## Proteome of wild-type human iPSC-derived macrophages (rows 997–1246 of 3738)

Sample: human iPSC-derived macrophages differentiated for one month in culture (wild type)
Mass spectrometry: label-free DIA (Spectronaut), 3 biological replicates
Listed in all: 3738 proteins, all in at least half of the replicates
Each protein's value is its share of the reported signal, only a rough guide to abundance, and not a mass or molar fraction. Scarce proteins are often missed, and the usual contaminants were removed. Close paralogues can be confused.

Putative lipid scramblase CLPTM1 (CLPTM1) [O96005]: 0.017%; Ubiquitin-like FUBI-ribosomal protein eS30 fusion protein (FAU) [P62861]: 0.017%; Peptidyl-prolyl cis-trans isomerase F, mitochondrial (PPIF) [P30405]: 0.017%; Vesicle transport protein GOT1B (GOLT1B) [Q9Y3E0]: 0.017%; Kinesin-1 heavy chain (KIF5B) [P33176]: 0.017%; CD59 glycoprotein (CD59) [P13987]: 0.017%; ATP-dependent RNA helicase A (DHX9) [Q08211]: 0.017%; Nesprin-1 (SYNE1) [Q8NF91]: 0.017%; ATP-dependent RNA helicase DDX1 (DDX1) [Q92499]: 0.017%; Serine/threonine-protein phosphatase 2A activator (PTPA) [Q15257]: 0.017%; V-type proton ATPase subunit F (ATP6V1F) [Q16864]: 0.017%.
Serine/arginine-rich splicing factor 7 (SRSF7) [Q16629]: 0.017%; Serine/threonine-protein phosphatase PP1-beta catalytic subunit (PPP1CB) [P62140]: 0.017%; Ras-related GTP-binding protein A (RRAGA) [Q7L523]: 0.017%; Fascin (FSCN1) [Q16658]: 0.017%; Small ribosomal subunit protein uS12 (RPS23) [P62266]: 0.017%; 26S proteasome non-ATPase regulatory subunit 5 (PSMD5) [Q16401]: 0.017%; ER membrane protein complex subunit 1 (EMC1) [Q8N766]: 0.017%; Thioredoxin-like protein 1 (TXNL1) [O43396]: 0.017%; Tyrosine-protein kinase CSK (CSK) [P41240]: 0.017%; Dynamin-like GTPase OPA1, mitochondrial (OPA1) [O60313]: 0.017%; Isocitrate dehydrogenase [NAD] subunit gamma, mitochondrial (IDH3G) [P51553]: 0.017%.
von Willebrand factor A domain-containing protein 8 (VWA8) [A3KMH1]: 0.017%; Carnitine O-palmitoyltransferase 2, mitochondrial (CPT2) [P23786]: 0.017%; DnaJ homolog subfamily C member 3 (DNAJC3) [Q13217]: 0.017%; Arylsulfatase B (ARSB) [P15848]: 0.016%; Aminopeptidase N (ANPEP) [P15144]: 0.016%; AP-3 complex subunit mu-1 (AP3M1) [Q9Y2T2]: 0.016%; Golgi reassembly-stacking protein 2 (GORASP2) [Q9H8Y8]: 0.016%; Vigilin (HDLBP) [Q00341]: 0.016%; ADP-dependent glucokinase (ADPGK) [Q9BRR6]: 0.016%; 26S proteasome non-ATPase regulatory subunit 1 (PSMD1) [Q99460]: 0.016%; Deoxyribose-phosphate aldolase (DERA) [Q9Y315]: 0.016%.
Lysophosphatidylserine lipase ABHD12 (ABHD12) [Q8N2K0]: 0.016%; Tubulin-folding cofactor B (TBCB) [Q99426]: 0.016%; CYFIP-related Rac1 interactor B (CYRIB) [Q9NUQ9]: 0.016%; 26S proteasome non-ATPase regulatory subunit 8 (PSMD8) [P48556]: 0.016%; Pyridoxine-5'-phosphate oxidase (PNPO) [Q9NVS9]: 0.016%; Rabankyrin-5 (ANKFY1) [Q9P2R3]: 0.016%; Astrocytic phosphoprotein PEA-15 (PEA15) [Q15121]: 0.016%; Myosin light chain 1/3, skeletal muscle isoform (MYL1/MYL3) [P05976]: 0.016%; Elongation factor G, mitochondrial (GFM1) [Q96RP9]: 0.016%; Tensin-3 (TNS3) [Q68CZ2]: 0.016%; Phostensin (PPP1R18) [Q6NYC8]: 0.016%.
Thiosulfate sulfurtransferase (TST) [Q16762]: 0.016%; Small nuclear ribonucleoprotein Sm D3 (SNRPD3) [P62318]: 0.016%; WD repeat and FYVE domain-containing protein 1 (WDFY1) [Q8IWB7]: 0.016%; ATP-dependent 6-phosphofructokinase, muscle type (PFKM) [P08237]: 0.016%; 26S proteasome non-ATPase regulatory subunit 4 (PSMD4) [P55036]: 0.016%; SLAM family member 5 (CD84) [Q9UIB8]: 0.016%; Xaa-Pro aminopeptidase 1 (XPNPEP1) [Q9NQW7]: 0.016%; Mannose-P-dolichol utilization defect 1 protein (MPDU1) [O75352]: 0.016%; Coatomer subunit beta (COPB1) [P53618]: 0.016%; Polyadenylate-binding protein-interacting protein 1 (PAIP1) [Q9H074]: 0.016%; Protein flightless-1 homolog (FLII) [Q13045]: 0.016%.
Guanine nucleotide-binding protein G(i) subunit alpha-3 (GNAI3) [P08754]: 0.016%; Peptidyl-prolyl cis-trans isomerase FKBP3 (FKBP3) [Q00688]: 0.016%; Proteasome subunit beta type-7 (PSMB7) [Q99436]: 0.016%; Serine/threonine-protein kinase PAK 2 (PAK2) [Q13177]: 0.016%; Small ribosomal subunit protein eS24 (RPS24) [P62847]: 0.016%; Ubiquitin-conjugating enzyme E2 D1 (UBE2D1/UBE2D4) [P51668]: 0.016%; Lambda-crystallin homolog (CRYL1) [Q9Y2S2]: 0.016%; Glyoxylate reductase/hydroxypyruvate reductase (GRHPR) [Q9UBQ7]: 0.016%; Eukaryotic translation initiation factor 3 subunit A (EIF3A) [Q14152]: 0.016%; Eukaryotic translation initiation factor 2 subunit 3B (EIF2S3B) [Q2VIR3]: 0.016%; Nuclear transport factor 2 (NUTF2) [P61970]: 0.016%.
SNARE-associated protein Snapin (SNAPIN) [O95295]: 0.016%; Small ribosomal subunit protein eS17 (RPS17) [P08708]: 0.016%; ATP-dependent 6-phosphofructokinase, platelet type (PFKP) [Q01813]: 0.016%; Coiled-coil domain-containing protein 22 (CCDC22) [O60826]: 0.016%; ATP-binding cassette sub-family E member 1 (ABCE1) [P61221]: 0.016%; Serine/threonine-protein kinase 10 (STK10) [O94804]: 0.016%; Switch-associated protein 70 (SWAP70) [Q9UH65]: 0.015%; Transgelin-2 (TAGLN2) [P37802]: 0.015%; IST1 homolog (IST1) [P53990]: 0.015%; Src substrate cortactin (CTTN) [Q14247]: 0.015%; Phosphomannomutase 2 (PMM2) [O15305]: 0.015%.
Acidic leucine-rich nuclear phosphoprotein 32 family member B (ANP32B) [Q92688]: 0.015%; Palmitoyl-protein thioesterase ABHD10, mitochondrial (ABHD10) [Q9NUJ1]: 0.015%; Reticulon-4 (RTN4) [Q9NQC3]: 0.015%; Protein BRICK1 (BRK1) [Q8WUW1]: 0.015%; Caspase-1 (CASP1) [P29466]: 0.015%; Twinfilin-1 (TWF1) [Q12792]: 0.015%; Mitochondrial import inner membrane translocase subunit Tim8 B (TIMM8B) [Q9Y5J9]: 0.015%; NADH dehydrogenase [ubiquinone] 1 alpha subcomplex subunit 10, mitochondrial (NDUFA10) [O95299]: 0.015%; NPC intracellular cholesterol transporter 1 (NPC1) [O15118]: 0.015%; Disintegrin and metalloproteinase domain-containing protein 10 (ADAM10) [O14672]: 0.015%; Inositol monophosphatase 1 (IMPA1) [P29218]: 0.015%.
Legumain (LGMN) [Q99538]: 0.015%; Dipeptidyl peptidase 4 (DPP4) [P27487]: 0.015%; Lysosome-associated membrane glycoprotein 2 (LAMP2) [P13473]: 0.015%; Dolichol-phosphate mannosyltransferase subunit 1 (DPM1) [O60762]: 0.015%; Disabled homolog 2 (DAB2) [P98082]: 0.015%; Transmembrane emp24 domain-containing protein 2 (TMED2) [Q15363]: 0.015%; Glutamine--fructose-6-phosphate aminotransferase [isomerizing] 1 (GFPT1) [Q06210]: 0.015%; Secernin-1 (SCRN1) [Q12765]: 0.015%; 26S proteasome regulatory subunit 10B (PSMC6) [P62333]: 0.015%; Destrin (DSTN) [P60981]: 0.015%; Protein HTATIP2 (HTATIP2) [Q9BUP3]: 0.015%.
Ezrin (EZR) [P15311]: 0.015%; Eukaryotic translation initiation factor 4B (EIF4B) [P23588]: 0.015%; Glutamine--tRNA ligase (QARS1) [P47897]: 0.015%; Vacuolar protein sorting-associated protein 16 homolog (VPS16) [Q9H269]: 0.015%; Ras-related GTP-binding protein C (RRAGC) [Q9HB90]: 0.015%; Phosphoribosyltransferase domain-containing protein 1 (PRTFDC1) [Q9NRG1]: 0.015%; V-type proton ATPase subunit S1 (ATP6AP1) [Q15904]: 0.015%; Unconventional myosin-Id (MYO1D) [O94832]: 0.015%; Vacuolar protein sorting-associated protein 11 homolog (VPS11) [Q9H270]: 0.015%; Reticulon-3 (RTN3) [O95197]: 0.015%; Alpha-aminoadipic semialdehyde dehydrogenase (ALDH7A1) [P49419]: 0.015%.
Programmed cell death protein 10 (PDCD10) [Q9BUL8]: 0.015%; Vesicle-associated membrane protein 3 (VAMP3) [Q15836]: 0.015%; Large ribosomal subunit protein eL21 (RPL21) [P46778]: 0.015%; Ubiquitin-like modifier-activating enzyme 6 (UBA6) [A0AVT1]: 0.015%; 26S proteasome non-ATPase regulatory subunit 6 (PSMD6) [Q15008]: 0.015%; Dynactin subunit 1 (DCTN1) [Q14203]: 0.015%; Protein-L-isoaspartate(D-aspartate) O-methyltransferase (PCMT1) [P22061]: 0.015%; E3 ubiquitin/ISG15 ligase TRIM25 (TRIM25) [Q14258]: 0.015%; Probable serine carboxypeptidase CPVL (CPVL) [Q9H3G5]: 0.015%; 1-phosphatidylinositol 4,5-bisphosphate phosphodiesterase gamma-2 (PLCG2) [P16885]: 0.015%; Heterogeneous nuclear ribonucleoprotein F (HNRNPF) [P52597]: 0.014%.
Sideroflexin-1 (SFXN1) [Q9H9B4]: 0.014%; Heterogeneous nuclear ribonucleoprotein U-like protein 2 (HNRNPUL2) [Q1KMD3]: 0.014%; eIF5-mimic protein 2 (BZW1) [Q7L1Q6]: 0.014%; Transmembrane protein 126A (TMEM126A) [Q9H061]: 0.014%; Clathrin light chain B (CLTB) [P09497]: 0.014%; Prolyl endopeptidase (PREP) [P48147]: 0.014%; Cyclin-dependent kinase 18 (CDK18) [Q07002]: 0.014%; Large ribosomal subunit protein uL23 (RPL23A) [P62750]: 0.014%; NADH dehydrogenase [ubiquinone] 1 alpha subcomplex subunit 9, mitochondrial (NDUFA9) [Q16795]: 0.014%; Probable ATP-dependent RNA helicase DDX6 (DDX6) [P26196]: 0.014%; Adenosine 5'-monophosphoramidase HINT2 (HINT2) [Q9BX68]: 0.014%.
U1 small nuclear ribonucleoprotein 70 kDa (SNRNP70) [P08621]: 0.014%; NADH dehydrogenase [ubiquinone] 1 beta subcomplex subunit 1 (NDUFB1) [O75438]: 0.014%; Mitochondrial import inner membrane translocase subunit Tim13 (TIMM13) [Q9Y5L4]: 0.014%; S-adenosylmethionine synthase isoform type-2 (MAT2A) [P31153]: 0.014%; Lysine--tRNA ligase (KARS1) [Q15046]: 0.014%; Glia maturation factor beta (GMFB) [P60983]: 0.014%; Polypeptide N-acetylgalactosaminyltransferase 2 (GALNT2) [Q10471]: 0.014%; Tubulin beta-8 chain (TUBB8) [Q3ZCM7]: 0.014%; BolA-like protein 2 (BOLA2) [Q9H3K6]: 0.014%; Protein THEM6 (THEM6) [Q8WUY1]: 0.014%; Procollagen-lysine,2-oxoglutarate 5-dioxygenase 1 (PLOD1) [Q02809]: 0.014%.
Cytochrome c oxidase subunit NDUFA4 (NDUFA4) [O00483]: 0.014%; rRNA 2'-O-methyltransferase fibrillarin (FBL) [P22087]: 0.014%; Eukaryotic translation initiation factor 2 subunit 2 (EIF2S2) [P20042]: 0.014%; Protein transport protein Sec24C (SEC24C) [P53992]: 0.014%; 26S proteasome non-ATPase regulatory subunit 10 (PSMD10) [O75832]: 0.014%; 3-hydroxyisobutyryl-CoA hydrolase, mitochondrial (HIBCH) [Q6NVY1]: 0.014%; Alkyldihydroxyacetonephosphate synthase, peroxisomal (AGPS) [O00116]: 0.014%; Ras-related protein Ral-A (RALA) [P11233]: 0.014%; Zinc transporter ZIP11 (SLC39A11) [Q8N1S5]: 0.014%; Glycerol-3-phosphate phosphatase (PGP) [A6NDG6]: 0.014%; Nucleoside diphosphate kinase 3 (NME3) [Q13232]: 0.014%.
Dihydropteridine reductase (QDPR) [P09417]: 0.014%; Spermine synthase (SMS) [P52788]: 0.014%; Nck-associated protein 1-like (NCKAP1L) [P55160]: 0.014%; Protein DOP1B (DOP1B) [Q9Y3R5]: 0.014%; Band 4.1-like protein 2 (EPB41L2) [O43491]: 0.014%; Rho GTPase-activating protein 17 (ARHGAP17) [Q68EM7]: 0.014%; NADH dehydrogenase [ubiquinone] 1 alpha subcomplex subunit 8 (NDUFA8) [P51970]: 0.014%; Methionine adenosyltransferase 2 subunit beta (MAT2B) [Q9NZL9]: 0.014%; Serine/threonine-protein phosphatase CPPED1 (CPPED1) [Q9BRF8]: 0.014%; Aflatoxin B1 aldehyde reductase member 2 (AKR7A2) [O43488]: 0.014%; NADH dehydrogenase [ubiquinone] 1 beta subcomplex subunit 11, mitochondrial (NDUFB11) [Q9NX14]: 0.014%.
Acyl carrier protein, mitochondrial (NDUFAB1) [O14561]: 0.014%; Ras-related protein Rab-4A (RAB4A) [P20338]: 0.014%; Eukaryotic translation initiation factor 3 subunit F (EIF3F) [O00303]: 0.014%; Abl interactor 1 (ABI1) [Q8IZP0]: 0.014%; DNA-dependent protein kinase catalytic subunit (PRKDC) [P78527]: 0.014%; Calcium/calmodulin-dependent protein kinase type 1 (CAMK1) [Q14012]: 0.014%; NADH dehydrogenase [ubiquinone] flavoprotein 1, mitochondrial (NDUFV1) [P49821]: 0.014%; Dynactin subunit 3 (DCTN3) [O75935]: 0.014%; Translocation protein SEC62 (SEC62) [Q99442]: 0.014%; Secretory carrier-associated membrane protein 2 (SCAMP2) [O15127]: 0.014%; NSFL1 cofactor p47 (NSFL1C) [Q9UNZ2]: 0.013%.
Glycogen phosphorylase, liver form (PYGL) [P06737]: 0.013%; Cytosolic iron-sulfur assembly component 2A (CIAO2A) [Q9H5X1]: 0.013%; Active breakpoint cluster region-related protein (ABR) [Q12979]: 0.013%; S-methyl-5'-thioadenosine phosphorylase (MTAP) [Q13126]: 0.013%; Extended synaptotagmin-2 (ESYT2) [A0FGR8]: 0.013%; Glycogen phosphorylase, brain form (PYGB) [P11216]: 0.013%; Microtubule-associated protein 4 (MAP4) [P27816]: 0.013%; Sorcin (SRI) [P30626]: 0.013%; Amyloid beta A4 precursor protein-binding family B member 1-interacting protein (APBB1IP) [Q7Z5R6]: 0.013%; Methylcrotonoyl-CoA carboxylase beta chain, mitochondrial (MCCC2) [Q9HCC0]: 0.013%; Oxaloacetate tautomerase FAHD1, mitochondrial (FAHD1) [Q6P587]: 0.013%.
Cytochrome b-c1 complex subunit 7 (UQCRB) [P14927]: 0.013%; Adapter molecule crk (CRK) [P46108]: 0.013%; Ribonuclease T2 (RNASET2) [O00584]: 0.013%; Proteasomal ubiquitin receptor ADRM1 (ADRM1) [Q16186]: 0.013%; Protein THEMIS2 (THEMIS2) [Q5TEJ8]: 0.013%; Serine/threonine-protein phosphatase 2A catalytic subunit alpha isoform (PPP2CA) [P67775]: 0.013%; Solute carrier family 12 member 9 (SLC12A9) [Q9BXP2]: 0.013%; Ran-specific GTPase-activating protein (RANBP1) [P43487]: 0.013%; BOS complex subunit NCLN (NCLN) [Q969V3]: 0.013%; Myeloid cell nuclear differentiation antigen (MNDA) [P41218]: 0.013%; Geranylgeranyl transferase type-2 subunit alpha (RABGGTA) [Q92696]: 0.013%.
Lysophospholipase-like protein 1 (LYPLAL1) [Q5VWZ2]: 0.013%; Dysferlin (DYSF) [O75923]: 0.013%; RecQ-like DNA helicase BLM (BLM) [P54132]: 0.013%; Protein FAM162A (FAM162A) [Q96A26]: 0.013%; Unconventional myosin-IXb (MYO9B) [Q13459]: 0.013%; Aminoacyl tRNA synthase complex-interacting multifunctional protein 2 (AIMP2) [Q13155]: 0.013%; Dual specificity mitogen-activated protein kinase kinase 1 (MAP2K1) [Q02750]: 0.013%; Complex I assembly factor ACAD9, mitochondrial (ACAD9) [Q9H845]: 0.013%; Proteasome subunit beta type-2 (PSMB2) [P49721]: 0.013%; Glycylpeptide N-tetradecanoyltransferase 1 (NMT1) [P30419]: 0.013%; Rho GTPase-activating protein 18 (ARHGAP18) [Q8N392]: 0.013%.
Ubiquitin carboxyl-terminal hydrolase isozyme L3 (UCHL3) [P15374]: 0.013%; Glutamate--cysteine ligase regulatory subunit (GCLM) [P48507]: 0.013%; Scinderin (SCIN) [Q9Y6U3]: 0.013%; Inactive C-alpha-formylglycine-generating enzyme 2 (SUMF2) [Q8NBJ7]: 0.013%; Calpastatin (CAST) [P20810]: 0.013%; Fatty-acid amide hydrolase 2 (FAAH2) [Q6GMR7]: 0.013%; Serine/threonine-protein kinase OSR1 (OXSR1) [O95747]: 0.013%; Protein S100-A10 (S100A10) [P60903]: 0.013%; Eukaryotic initiation factor 4A-III (EIF4A3) [P38919]: 0.013%; RNA-binding protein EWS (EWSR1) [Q01844]: 0.013%; Mitochondrial-processing peptidase subunit alpha (PMPCA) [Q10713]: 0.013%.
Pyruvate dehydrogenase protein X component, mitochondrial (PDHX) [O00330]: 0.013%; Testis-expressed protein 264 (TEX264) [Q9Y6I9]: 0.013%; AMP deaminase 3 (AMPD3) [Q01432]: 0.013%; Early endosome antigen 1 (EEA1) [Q15075]: 0.013%; Protein phosphatase 3 catalytic subunit alpha (PPP3CA) [Q08209]: 0.013%; Stalled ribosome sensor GCN1 (GCN1) [Q92616]: 0.013%; Small nuclear ribonucleoprotein F (SNRPF) [P62306]: 0.013%; Protein XRP2 (RP2) [O75695]: 0.013%; Phosphatidylinositol-binding clathrin assembly protein (PICALM) [Q13492]: 0.013%; Electrogenic aspartate/glutamate antiporter SLC25A12, mitochondrial (SLC25A12) [O75746]: 0.013%; Ubiquitin recognition factor in ER-associated degradation protein 1 (UFD1) [Q92890]: 0.013%.
AP-2 complex subunit beta (AP2B1) [P63010]: 0.013%; Splicing factor 3B subunit 2 (SF3B2) [Q13435]: 0.013%; Adenosine kinase (ADK) [P55263]: 0.013%; Oxysterol-binding protein-related protein 8 (OSBPL8) [Q9BZF1]: 0.013%; Oxaloacetate tautomerase FAHD2A, mitochondrial (FAHD2A) [Q96GK7]: 0.013%; Shootin-1 (SHTN1) [A0MZ66]: 0.013%; Guanine nucleotide-binding protein G(s) subunit alpha isoforms short (GNAS) [P63092]: 0.013%; Thiopurine S-methyltransferase (TPMT) [P51580]: 0.012%; Mitochondrial import receptor subunit TOM70 (TOMM70) [O94826]: 0.012%; Leukocyte surface antigen CD47 (CD47) [Q08722]: 0.012%; Dehydrogenase/reductase SDR family member 1 (DHRS1) [Q96LJ7]: 0.012%.
Ceramide transfer protein (CERT1) [Q9Y5P4]: 0.012%; Cullin-2 (CUL2) [Q13617]: 0.012%; AP-1 complex subunit sigma-2 (AP1S2) [P56377]: 0.012%; Vacuolar protein-sorting-associated protein 25 (VPS25) [Q9BRG1]: 0.012%; WASH complex subunit 5 (WASHC5) [Q12768]: 0.012%; Mitochondrial import receptor subunit TOM22 homolog (TOMM22) [Q9NS69]: 0.012%; Erlin-2 (ERLIN2) [O94905]: 0.012%; ER membrane protein complex subunit 6 (EMC6) [Q9BV81]: 0.012%.